**Low-dose remdesivir versus vehicle in coronavirus-infected mouse H2.35 cells**

Mouse H2.35 hepatocyte-derived cells were infected with murine hepatitis virus A59, a model betacoronavirus. They were then cultured for 24 hours with 0.3 µM remdesivir or DMSO vehicle. Remdesivir is a nucleotide analogue prodrug that inhibits the viral RNA-dependent RNA polymerase, and this dose lies near its half-maximal inhibitory concentration in these cells.

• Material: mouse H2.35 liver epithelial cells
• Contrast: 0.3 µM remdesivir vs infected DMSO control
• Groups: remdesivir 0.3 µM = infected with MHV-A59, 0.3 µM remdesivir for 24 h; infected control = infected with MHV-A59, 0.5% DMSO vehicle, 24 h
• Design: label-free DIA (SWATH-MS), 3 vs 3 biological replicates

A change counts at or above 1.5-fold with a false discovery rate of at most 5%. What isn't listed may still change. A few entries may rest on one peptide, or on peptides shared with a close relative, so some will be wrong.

Of 2938 proteins tested, none was higher and 3 lower in “remdesivir 0.3 µM” than in “infected control”.

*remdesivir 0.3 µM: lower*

| gene | protein id | name | fold |
| --- | --- | --- | --- |
| 5a | P0C5A7 | Non-structural protein of 12.7 kDa | 2.9x |
| S | P11224 | Spike glycoprotein | 2.7x |
| N | P03416 | Nucleoprotein | 2.1x |

Spike, nucleoprotein and the accessory protein 5a decrease, by roughly two- to three-fold.